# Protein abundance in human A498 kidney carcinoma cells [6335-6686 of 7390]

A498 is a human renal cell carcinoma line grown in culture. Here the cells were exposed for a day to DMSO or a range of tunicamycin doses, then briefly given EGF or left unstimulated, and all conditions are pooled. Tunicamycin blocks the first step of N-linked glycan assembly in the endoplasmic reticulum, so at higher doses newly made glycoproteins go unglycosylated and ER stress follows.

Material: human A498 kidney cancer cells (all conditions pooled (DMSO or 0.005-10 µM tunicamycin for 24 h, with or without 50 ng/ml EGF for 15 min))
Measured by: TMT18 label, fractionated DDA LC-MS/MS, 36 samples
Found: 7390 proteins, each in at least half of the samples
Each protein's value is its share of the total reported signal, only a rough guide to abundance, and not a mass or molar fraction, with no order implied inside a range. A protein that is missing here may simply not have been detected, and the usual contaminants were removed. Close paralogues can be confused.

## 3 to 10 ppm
Symbol	Description
A1CF	APOBEC1 complementation factor
ABTB2	Ankyrin repeat and BTB/POZ domain-containing protein 2
ACD	Adrenocortical dysplasia protein homolog
ACVR1	Activin receptor type-1
ACY3	N-acyl-aromatic-L-amino acid amidohydrolase (carboxylate-forming)
ADGRL2	Adhesion G protein-coupled receptor L2
ADM	Pro-adrenomedullin
AGA	N(4)-(beta-N-acetylglucosaminyl)-L-asparaginase
AGPAT4	1-acyl-sn-glycerol-3-phosphate acyltransferase delta
AKT3	RAC-gamma serine/threonine-protein kinase
ALAS1	5-aminolevulinate synthase, non-specific, mitochondrial
ALG12	Dol-P-Man:Man(7)GlcNAc(2)-PP-Dol alpha-1,6-mannosyltransferase
ALG6	Dolichyl pyrophosphate Man9GlcNAc2 alpha-1,3-glucosyltransferase
ALG9	Alpha-1,2-mannosyltransferase ALG9
ALKBH3	Alpha-ketoglutarate-dependent dioxygenase alkB homolog 3
ANGEL2	Protein angel homolog 2
ANKRD16	Ankyrin repeat domain-containing protein 16
AP1S3	AP-1 complex subunit sigma-3
AP3S2/ARPIN	AP-3 complex subunit sigma-2
ARHGAP23	Rho GTPase-activating protein 23
ARL14EP	ARL14 effector protein
ARL15	ADP-ribosylation factor-like protein 15
ARL6	ADP-ribosylation factor-like protein 6
ARLN	Sarcoplasmic/endoplasmic reticulum calcium ATPase regulator ARLN
ARRDC1	Arrestin domain-containing protein 1
ASB3	Ankyrin repeat and SOCS box protein 3
ATF7IP	Activating transcription factor 7-interacting protein 1
ATN1	Atrophin-1
ATP2A3	Sarcoplasmic/endoplasmic reticulum calcium ATPase 3
ATP9B	Probable phospholipid-transporting ATPase IIB
ATRN	Attractin
ATXN1	Ataxin-1
B3GNTL1	Queuosine-tRNA galactosyltransferase
BLOC1S4	Biogenesis of lysosome-related organelles complex 1 subunit 4
BOLA1	BolA-like protein 1
BRMS1	Breast cancer metastasis-suppressor 1
BTBD10	BTB/POZ domain-containing protein 10
BUD13	BUD13 homolog
C18orf21	UPF0711 protein C18orf21
C2orf69	Mitochondrial protein C2orf69
C2orf72	Uncharacterized protein C2orf72
C4orf33	UPF0462 protein C4orf33
C6orf132	Uncharacterized protein C6orf132
CABIN1	Calcineurin-binding protein cabin-1
CAPN15	Calpain-15
CCDC174	Coiled-coil domain-containing protein 174
CCDC61	Centrosomal protein CCDC61
CCNB2	G2/mitotic-specific cyclin-B2
CEP120	Centrosomal protein of 120 kDa
CEP164	Centrosomal protein of 164 kDa
CERS5	Ceramide synthase 5
CHEK1	Serine/threonine-protein kinase Chk1
CHFR	E3 ubiquitin-protein ligase CHFR
CHST11	Carbohydrate sulfotransferase 11
CHTF8	Chromosome transmission fidelity protein 8 homolog
CLDND1	Claudin domain-containing protein 1
CLN3	Battenin
CLN6	Ceroid-lipofuscinosis neuronal protein 6
CMTM4	CKLF-like MARVEL transmembrane domain-containing protein 4
CNOT8	CCR4-NOT transcription complex subunit 8
COL22A1	Collagen alpha-1(XXII) chain
COQ3	Ubiquinone biosynthesis O-methyltransferase, mitochondrial
COQ8A	Atypical kinase COQ8A, mitochondrial
CPQ	Carboxypeptidase Q
CRLF1	Cytokine receptor-like factor 1
CRTC1	CREB-regulated transcription coactivator 1
CSNK1G3/CSNK1G2	Casein kinase I isoform gamma-3
CUL9	Cullin-9
CUSTOS	Protein CUSTOS
CWC25	Pre-mRNA-splicing factor CWC25 homolog
CYB5R4	Cytochrome b5 reductase 4
DCAF5	DDB1- and CUL4-associated factor 5
DDIT4	DNA damage-inducible transcript 4 protein
DENND5A	DENN domain-containing protein 5A
DEPDC5	GATOR1 complex protein DEPDC5
DERPC	Decreased expression in renal and prostate cancer protein
DESI1	Desumoylating isopeptidase 1
DESI2	Deubiquitinase DESI2
DMAC2	Distal membrane-arm assembly complex protein 2
DNAJC30	DnaJ homolog subfamily C member 30, mitochondrial
DNAL1	Dynein axonemal light chain 1
DROSHA	Ribonuclease 3
DTNB/DTNA	Dystrobrevin beta
DTWD2	tRNA-uridine aminocarboxypropyltransferase 2
ELF2	ETS-related transcription factor Elf-2
ELL	RNA polymerase II elongation factor ELL
ELOVL5	Very long chain fatty acid elongase 5
ELP6	Elongator complex protein 6
ENPP1	Ectonucleotide pyrophosphatase/phosphodiesterase family member 1
EPAS1	Endothelial PAS domain-containing protein 1
EPB41L4B	Band 4.1-like protein 4B
EPC1	Enhancer of polycomb homolog 1
ERC2	ERC protein 2
ERICH1	Glutamate-rich protein 1
ERO1B	ERO1-like protein beta
ESPL1	Separin
ETS1	Protein C-ets-1
FAAH	Fatty-acid amide hydrolase 1
FAAP100	Fanconi anemia core complex-associated protein 100
FAM118B	Protein FAM118B
FAM162A	Protein FAM162A
FAM210A	Protein FAM210A
FAM241B	Protein FAM241B
FAM76A/FAM76B	Protein FAM76A
FAT3	Protocadherin Fat 3
FAT4	Protocadherin Fat 4
FBXO38	F-box only protein 38
FBXW8	F-box/WD repeat-containing protein 8
FGGY	FGGY carbohydrate kinase domain-containing protein
FLVCR1	Choline/ethanolamine transporter FLVCR1
FLYWCH1	FLYWCH-type zinc finger-containing protein 1
FMNL1	Formin-like protein 1
FNIP1	Folliculin-interacting protein 1
FOXJ3	Forkhead box protein J3
FRA10AC1	Protein FRA10AC1
FSTL3	Follistatin-related protein 3
FYTTD1	UAP56-interacting factor
GALNT4	Polypeptide N-acetylgalactosaminyltransferase 4
GATAD1	GATA zinc finger domain-containing protein 1
GDPD1	Lysophospholipase D GDPD1
GDPD3	Lysophospholipase D GDPD3
GEMIN2	Gem-associated protein 2
GGT2P/GGT3P/GGT1/…	Inactive glutathione hydrolase 2
GLT8D1	Glycosyltransferase 8 domain-containing protein 1
GMCL1/GMCL2	Germ cell-less protein-like 1
GNG4	Guanine nucleotide-binding protein G(I)/G(S)/G(O) subunit gamma-4
GPHN	Gephyrin
GRAMD4	GRAM domain-containing protein 4
GSE1	Genetic suppressor element 1
GTF2IRD1	General transcription factor II-I repeat domain-containing protein 1
GTPBP6	Putative GTP-binding protein 6
GXYLT1/GXYLT2	Glucoside xylosyltransferase 1
HCFC2	Host cell factor 2
HDHD2	Haloacid dehalogenase-like hydrolase domain-containing protein 2
HMGXB4	HMG domain-containing protein 4
HSPB2	Heat shock protein beta-2
HUS1	Checkpoint protein HUS1
ICE1	Little elongation complex subunit 1
IFIT1	Antiviral innate immune response effector IFIT1
IFITM3	Interferon-induced transmembrane protein 3
IFT46	Intraflagellar transport protein 46 homolog
IL10RB	Interleukin-10 receptor subunit beta
IL17RA	Interleukin-17 receptor A
ING1	Inhibitor of growth protein 1
ING4	Inhibitor of growth protein 4
INO80	Chromatin-remodeling ATPase INO80
INPP5A	Inositol polyphosphate-5-phosphatase A
INSIG2	Insulin-induced gene 2 protein
IP6K1	Inositol hexakisphosphate kinase 1
IRF5	Interferon regulatory factor 5
ITFG2	KICSTOR complex protein ITFG2
JMJD4	2-oxoglutarate and iron-dependent oxygenase JMJD4
KANSL2	KAT8 regulatory NSL complex subunit 2
KDM1B	Lysine-specific histone demethylase 2
KDM2B	Lysine-specific demethylase 2B
KIF18B	Kinesin-like protein KIF18B
KLHL22	Kelch-like protein 22
KYAT1	Kynurenine--oxoglutarate transaminase 1
LAT	Linker for activation of T-cells family member 1
LATS1	Serine/threonine-protein kinase LATS1
LDLRAP1	Low density lipoprotein receptor adapter protein 1
LTBP4	Latent-transforming growth factor beta-binding protein 4
LYRM4	LYR motif-containing protein 4
MAF1	Repressor of RNA polymerase III transcription MAF1 homolog
MAML1	Mastermind-like protein 1
MAN2B2	Epididymis-specific alpha-mannosidase
MANBA	Beta-mannosidase
MAP3K4	Mitogen-activated protein kinase kinase kinase 4
MAP4K2	Mitogen-activated protein kinase kinase kinase kinase 2
MARCHF6	E3 ubiquitin-protein ligase MARCHF6
MARCHF7	E3 ubiquitin-protein ligase MARCHF7
MCL1	Induced myeloid leukemia cell differentiation protein Mcl-1
MED11	Mediator of RNA polymerase II transcription subunit 11
MED26	Mediator of RNA polymerase II transcription subunit 26
MED30	Mediator of RNA polymerase II transcription subunit 30
MED6	Mediator of RNA polymerase II transcription subunit 6
METTL21A	Protein N-lysine methyltransferase METTL21A
METTL5	rRNA N(6)-adenosine-methyltransferase METTL5
MIB2	E3 ubiquitin-protein ligase MIB2
MINDY3	Ubiquitin carboxyl-terminal hydrolase MINDY-3
MIPOL1	Mirror-image polydactyly gene 1 protein
MLLT3	Protein AF-9
MMP24OS	Protein MMP24OS
MPHOSPH9	M-phase phosphoprotein 9
MPV17	Mitochondrial inner membrane protein Mpv17
MSL1	Male-specific lethal 1 homolog
MTF1	Metal regulatory transcription factor 1
MTMR12	Myotubularin-related protein 12
MTNAP1	Mitochondrial nucleoid-associated protein 1
MTO1	5-taurinomethyluridine-[tRNA] synthase subunit MTO1, mitochondrial
MYO10	Unconventional myosin-X
MYOC	Myocilin
MZT2A/MZT2B	Mitotic-spindle organizing protein 2A
NAA40	N-alpha-acetyltransferase 40
NAV3	Neuron navigator 3
NBR1	Next to BRCA1 gene 1 protein
NEB	Nebulin
NEK5/GJC2	Serine/threonine-protein kinase Nek5
NKTR	NK-tumor recognition protein
NLRX1	NLR family member X1
NPRL2	GATOR1 complex protein NPRL2
NR1H2/NR1H3	Oxysterols receptor LXR-beta
NSMCE4A	Non-structural maintenance of chromosomes element 4 homolog A
NXT2	NTF2-related export protein 2
OBSCN	Obscurin
OTULINL	Inactive ubiquitin thioesterase OTULINL
OXNAD1	Oxidoreductase NAD-binding domain-containing protein 1
PABIR1	PPP2R1A-PPP2R2A-interacting phosphatase regulator 1
PAN3	PAN2-PAN3 deadenylation complex subunit PAN3
PARP9	Protein mono-ADP-ribosyltransferase PARP9
PDXP	Chronophin
PEAK1	Inactive tyrosine-protein kinase PEAK1
PHAF1	Phagosome assembly factor 1
PHF20L1	PHD finger protein 20-like protein 1
PHYH	Phytanoyl-CoA dioxygenase, peroxisomal
PKMYT1	Membrane-associated tyrosine- and threonine-specific cdc2-inhibitory kinase
PLEKHA3	Pleckstrin homology domain-containing family A member 3
PLEKHH3	Pleckstrin homology domain-containing family H member 3
PLIN4	Perilipin-4
PNPLA8	Calcium-independent phospholipase A2-gamma
POT1	Protection of telomeres protein 1
PPFIBP2	Liprin-beta-2
PPP1R11	E3 ubiquitin-protein ligase PPP1R11
PPP3CC	Serine/threonine-protein phosphatase 2B catalytic subunit gamma isoform
PRAME	Melanoma antigen preferentially expressed in tumors
PRDM10	PR domain zinc finger protein 10
PREX2	Phosphatidylinositol 3,4,5-trisphosphate-dependent Rac exchanger 2 protein
PRIMPOL	DNA-directed primase/polymerase protein
PRR12	Proline-rich protein 12
PTBP2	Polypyrimidine tract-binding protein 2
PUDP	Pseudouridine-5'-phosphatase
PUS7L	Pseudouridylate synthase PUS7L
PYGO2	Pygopus homolog 2
PYURF	Protein preY, mitochondrial
RAB27B	Ras-related protein Rab-27B
RAB2B	Ras-related protein Rab-2B
RAB31	Ras-related protein Rab-31
RAB43	Ras-related protein Rab-43
RABIF	Guanine nucleotide exchange factor MSS4
RANBP6	Ran-binding protein 6
RASA3	Ras GTPase-activating protein 3
RBM38/RBM24	RNA-binding protein 38
RCHY1	RING finger and CHY zinc finger domain-containing protein 1
RGL2	Ral guanine nucleotide dissociation stimulator-like 2
RHBDD1	Rhomboid-related protein 4
RIOX2	Ribosomal oxygenase 2
RLIM	E3 ubiquitin-protein ligase RLIM
RNF128	E3 ubiquitin-protein ligase RNF128
RNF167	E3 ubiquitin-protein ligase RNF167
RNF41	E3 ubiquitin-protein ligase NRDP1
RNPC3	RNA-binding region-containing protein 3
ROMO1	Reactive oxygen species modulator 1
ROR1	Inactive tyrosine-protein kinase transmembrane receptor ROR1
RSBN1	Lysine-specific demethylase 9
RUFY3	Protein RUFY3
RUNX2	Runt-related transcription factor 2
RYBP/YAF2	RING1 and YY1-binding protein
SAPCD2	Suppressor APC domain-containing protein 2
SASH1	SAM and SH3 domain-containing protein 1
SCAND1	SCAN domain-containing protein 1
SEC22A	Vesicle-trafficking protein SEC22a
SEL1L3	Protein sel-1 homolog 3
SEMA4C	Semaphorin-4C
SERPINB8	Serpin B8
SESN2	Sestrin-2
SFI1	Protein SFI1 homolog
SGCE	Epsilon-sarcoglycan
SGSH	N-sulphoglucosamine sulphohydrolase
SH3BGRL2	SH3 domain-binding glutamic acid-rich-like protein 2
SIKE1	Suppressor of IKBKE 1
SIRT6	NAD-dependent protein deacylase sirtuin-6
SLBP	Histone RNA hairpin-binding protein
SLC15A4	Solute carrier family 15 member 4
SLC17A5	Sialin
SLC19A1	Reduced folate transporter
SLC1A4	Neutral amino acid transporter A
SLC25A51/SLC25A52	Mitochondrial nicotinamide adenine dinucleotide transporter SLC25A51
SLC7A6OS	Probable RNA polymerase II nuclear localization protein SLC7A6OS
SLX4	Structure-specific endonuclease subunit SLX4
SMG5	Nonsense-mediated mRNA decay factor SMG5
SMPD2	Sphingomyelin phosphodiesterase 2
SNAPC2	snRNA-activating protein complex subunit 2
SNX11	Sorting nexin-11
SP2	Transcription factor Sp2
SPATA2	Spermatogenesis-associated protein 2
SPICE1	Spindle and centriole-associated protein 1
SPOP	Speckle-type POZ protein
SPTBN2	Spectrin beta chain, non-erythrocytic 2
SS18	Protein SSXT
STARD3	StAR-related lipid transfer protein 3
STK32C	Serine/threonine-protein kinase 32C
SUPT20H	Transcription factor SPT20 homolog
SUPT7L	STAGA complex 65 subunit gamma
TBC1D8	TBC1 domain family member 8
TBP/TBPL2	TATA-box-binding protein
TCHH	Trichohyalin
TDRP	Testis development-related protein
TENM3	Teneurin-3
TEX30	Testis-expressed protein 30
TIMM21	Mitochondrial import inner membrane translocase subunit Tim21
TIMP1	Metalloproteinase inhibitor 1
TINF2	TERF1-interacting nuclear factor 2
TLCD3A	TLC domain-containing protein 3A
TLE5	TLE family member 5
TMCO6	Transmembrane and coiled-coil domain-containing protein 6
TMEM120A	Transmembrane protein 120A
TMEM17	Transmembrane protein 17
TMEM201	Transmembrane protein 201
TMEM63A	Mechanosensitive cation channel TMEM63A
TNFAIP3	Tumor necrosis factor alpha-induced protein 3
TNFAIP8L3/TNFAIP8L1	Tumor necrosis factor alpha-induced protein 8-like protein 3
TNFRSF10A	Tumor necrosis factor receptor superfamily member 10A
TNK2	Activated CDC42 kinase 1
TNS2	Tensin-2
TOR1B	Torsin-1B
TP53	Cellular tumor antigen p53
TPRN	Taperin
TRAF1	TNF receptor-associated factor 1
TRAM2	Translocating chain-associated membrane protein 2
TRIM14	Tripartite motif-containing protein 14
TRIM41	E3 ubiquitin-protein ligase TRIM41
TRNAU1AP	tRNA selenocysteine 1-associated protein 1
TRPM1	Transient receptor potential cation channel subfamily M member 1
TTC21B	Tetratricopeptide repeat protein 21B
TTC3	E3 ubiquitin-protein ligase TTC3
TTC7B	Tetratricopeptide repeat protein 7B
TTF1	Transcription termination factor 1
TTYH3	Protein tweety homolog 3
TXNRD3	Thioredoxin reductase 3
UBE2T	Ubiquitin-conjugating enzyme E2 T
UNC13B	Protein unc-13 homolog B
UPRT	Uracil phosphoribosyltransferase homolog
USP42	Ubiquitin carboxyl-terminal hydrolase 42
VWA5A	von Willebrand factor A domain-containing protein 5A
WDR83	WD repeat domain-containing protein 83
WDR89	WD repeat-containing protein 89
WWC3	Protein WWC3
XAF1	XIAP-associated factor 1
XIRP1	Xin actin-binding repeat-containing protein 1
YEATS2	YEATS domain-containing protein 2
ZBTB10	Zinc finger and BTB domain-containing protein 10
ZC3H12A	Endoribonuclease ZC3H12A
ZCCHC3	Zinc finger CCHC domain-containing protein 3
ZDHHC20	Palmitoyltransferase ZDHHC20
ZFP36	mRNA decay activator protein ZFP36
ZFYVE21	Zinc finger FYVE domain-containing protein 21
ZMIZ2	Zinc finger MIZ domain-containing protein 2
ZNF414	Zinc finger protein 414
ZNF512	Zinc finger protein 512
ZNF668	Zinc finger protein 668
ZNF789	Zinc finger protein 789
ZNF827	Zinc finger protein 827